== ureC, Urease subunit alpha in Pseudomonas putida ==

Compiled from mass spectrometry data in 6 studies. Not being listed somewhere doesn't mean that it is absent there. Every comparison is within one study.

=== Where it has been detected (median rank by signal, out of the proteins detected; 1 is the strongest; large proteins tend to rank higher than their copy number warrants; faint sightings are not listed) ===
- cultured cells | #1100 of 2000 (5 studies, 670 to 1300)

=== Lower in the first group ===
- membrane-enriched fraction of cultured Pseudomonas putida BIRD-1 ΔaepXVW mutant cells; 2-aminoethylphosphonate as sole phosphorus source vs low phosphate: quantified only in low phosphate (n=3)
- Pseudomonas putida KT2440 CRISPRi strains engineered for isoprenol production; CRISPRi PP_0368+PP_0528+PP_0812 vs control strain: 4.3× (n=3)
- Pseudomonas putida KT2440 CRISPRi strains engineered for isoprenol production; CRISPRi PP_0368+PP_0751+PP_0812 vs control strain: 2.1× (n=3)
- Pseudomonas putida KT2440 CRISPRi strains engineered for isoprenol production; CRISPRi PP_0368+PP_0751+PP_4189 vs control strain: 2.6× (n=3)
- Pseudomonas putida KT2440 CRISPRi strains engineered for isoprenol production; CRISPRi PP_0368+PP_0812+PP_0814 vs control strain: 1.8× (n=3); this study has 4 more such comparisons
- Pseudomonas putida KT2440 cells; 50 uM PQQ vs DMSO, start-phase culture: 1.6× (n=4)